# Ubiquitin-conjugating enzyme E2 L5 (UBE2L5) in Homo sapiens [A0A1B0GUS4]

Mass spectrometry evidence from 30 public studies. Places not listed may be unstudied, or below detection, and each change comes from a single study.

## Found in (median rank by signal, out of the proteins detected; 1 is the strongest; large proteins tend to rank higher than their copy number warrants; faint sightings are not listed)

  mobilized peripheral blood CD34+ cells; #260 of 8300 (1 study)
  leukemic stem/progenitor cells; #260 of 7800 (1 study)
  temporal lobe; #600 of 3800 (1 study)
  aortic smooth muscle cells; #730 of 5300 (1 study)
  placenta; #520 of 2500 (1 study)
  occipital cortex; #710 of 3800 (1 study)
  medulla oblongata; #620 of 2900 (1 study)
  tonsil; #560 of 2200 (1 study)
  parietal cortex; #740 of 3700 (1 study)
  OCI cells; #660 of 2900 (1 study)
  endometrium; #790 of 4000 (1 study)
  prostate; #680 of 2500 (1 study)
  semen; #620 of 1800 (1 study)
  adrenal gland; #900 of 3600 (1 study)
  OSU-CLL cells; #460 of 840 (1 study)
  myotubes; #1200 of 4800 (1 study)
  thyroid; #880 of 2200 (1 study)
  786-O cells; #760 of 1600 (1 study)
  testis; #1300 of 3900 (2 studies, 1000 to 1500)
  urinary bladder; #850 of 1600 (1 study)
  iPSC-derived neural stem cells (Homo sapiens with Zika virus); #880 of 1500 (1 study)
  iPSC-derived neural stem cells; #890 of 1500 (1 study)
  iPSC-derived neural stem cells (Homo sapiens with Dengue virus); #900 of 1500 (1 study)
  sperm; #1200 of 2600 (7 studies, 710 to 3300)
  Caki-1 cells; #1300 of 2200 (1 study)
  blood neutrophils; #2000 of 4200 (2 studies, 1600 to 2300)
  ovary; #1500 of 2300 (1 study)
  spleen; #1800 of 3200 (1 study)
  anus; #1700 of 2600 (1 study)
  UM-UC-3 cells; #2400 of 5200 (1 study)
  U2OS cells; #3900 of 7400 (1 study)
  breast tumor; #3200 of 4600 (1 study)
  RKO cells; #4000 of 7300 (1 study)
  HEK293T cells; #4300 of 7800 (1 study)
  cancer cell lines; #4500 of 6600 (1 study)

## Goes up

  activated platelet-rich plasma vs platelet-poor plasma, in blood plasma fractions of elderly patients after depletion of abundant proteins: 5.2× (n=32)
  SARS-CoV-2 infection (24 h) vs mock, in human Calu-3 cells: 1.9× (n=3)
  palbociclib (7 days) vs DMSO, in serum-free culture medium of human MDA-MB-231 breast cancer cells: 1.3× (n=3)
  IGF1 supplementation vs none, day 5 of differentiation, in primary human myotubes differentiated in culture from skeletal muscle myoblasts in serum-free medium: 1.6× (n=4)

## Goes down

  Sertoli cell only syndrome vs obstructive azoospermia with normal spermatogenesis, in formalin-fixed paraffin-embedded testis biopsies from men with azoospermia: 3.2× (n=9)